# Proteins bound to wild-type versus X-box-deleted PDCD4 promoter DNA in nuclear extracts of Nutlin-3a-treated human U2OS cells

Biotinylated DNA probes carrying the human PDCD4 promoter, either intact or with its X-box motif deleted, were incubated with nuclear extracts from U2OS osteosarcoma cells. Bound proteins were captured on streptavidin beads and identified by label-free mass spectrometry. The cells were treated with Nutlin-3a, which blocks MDM2 and so stabilizes and activates p53, which in turn activates the transcription factor RFX7. X-boxes are DNA motifs recognized by the winged-helix DNA-binding domain of RFX family transcription factors, so proteins enriched on the intact probe are candidate X-box binders.

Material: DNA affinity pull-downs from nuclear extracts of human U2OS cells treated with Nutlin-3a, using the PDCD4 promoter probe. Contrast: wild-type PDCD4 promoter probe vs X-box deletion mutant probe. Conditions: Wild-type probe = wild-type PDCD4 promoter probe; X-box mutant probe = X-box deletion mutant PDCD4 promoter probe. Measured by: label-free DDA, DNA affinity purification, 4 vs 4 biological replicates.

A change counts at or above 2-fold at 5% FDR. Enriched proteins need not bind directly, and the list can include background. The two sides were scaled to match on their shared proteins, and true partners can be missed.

Of 1730 proteins compared, 6 were enriched.

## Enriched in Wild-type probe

| Gene | Protein name | Fold change | Consistent replicates | q |
| --- | --- | --- | --- | --- |
| RFXAP | Regulatory factor X-associated protein | 23× | 4/4 | 7e-05 |
| RFXANK | DNA-binding protein RFXANK | 18× | 4/4 | 0.01 |
| RFX7 | DNA-binding protein RFX7 | 14× | 4/4 | 0.002 |
| RFX5 | DNA-binding protein RFX5 | 9.6× | 4/4 | 0.01 |

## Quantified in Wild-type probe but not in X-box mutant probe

| Gene name | Protein | Replicates detected |
| --- | --- | --- |
| ANKRA2 | Ankyrin repeat family A protein 2 | 4/4 |
| SHKBP1 | SH3KBP1-binding protein 1 | 4/4 |

The enriched proteins include RFX7 together with RFX5, RFXAP and RFXANK, the three subunits of the RFX complex best known for driving MHC class II genes. ANKRA2, a close paralog of RFXANK, was detected only with the intact probe and not detected with the mutant probe. SHKBP1 was also detected only with the intact probe; it has no known role in X-box binding.